# Homo sapiens B4DGR9 – Creatine kinase U-type, mitochondrial

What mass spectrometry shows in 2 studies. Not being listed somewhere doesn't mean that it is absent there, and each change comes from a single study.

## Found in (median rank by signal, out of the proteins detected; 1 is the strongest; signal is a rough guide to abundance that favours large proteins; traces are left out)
prostate tumor orthograft (Homo sapiens with Mus musculus) — #1300 of 3000 (1 study)
HaCaT cells — #3400 of 8400 (1 study)
HEK293 cells — #4900 of 8200 (1 study)
MCF7 cells — #5400 of 8300 (1 study)